## Saccharomyces cerevisiae GPI10, GPI mannosyltransferase 3

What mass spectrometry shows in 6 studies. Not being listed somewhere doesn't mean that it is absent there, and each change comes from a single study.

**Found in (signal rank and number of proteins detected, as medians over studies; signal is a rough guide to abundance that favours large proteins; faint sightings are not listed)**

  cultured cells | #2200 of 3800 (5 studies, 1700 to 3400)

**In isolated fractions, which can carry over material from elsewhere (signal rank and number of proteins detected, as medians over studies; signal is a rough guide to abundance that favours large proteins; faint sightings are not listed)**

  cultured cells, ER membranes, Elo3 immunoisolation | #450 of 2100 (1 study)
  cultured cells, ER membranes, Rtn1 immunoisolation | #600 of 2300 (1 study)

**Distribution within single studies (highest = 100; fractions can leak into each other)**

  fractions of cultured cells: ER membranes, Rtn1 immunoisolation 100, carbonate-washed membranes 20, crude membranes 9, whole 4
  fractions of cultured cells: 6,000 g pellet 100, 3,000 g pellet 85, 1,000 g pellet 56, 12,000 g pellet 50, down to 24,000 g pellet 14

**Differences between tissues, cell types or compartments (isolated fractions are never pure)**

  Saccharomyces cerevisiae cells expressing Elo3 bait grown in SCD complete medium; Elo3-isolated ER membranes vs whole cell lysate: 28× higher (n=3)
  Saccharomyces cerevisiae cells expressing Rtn1 bait grown in SCD complete medium; Rtn1-isolated ER membranes vs whole cell lysate: 19× higher (n=3)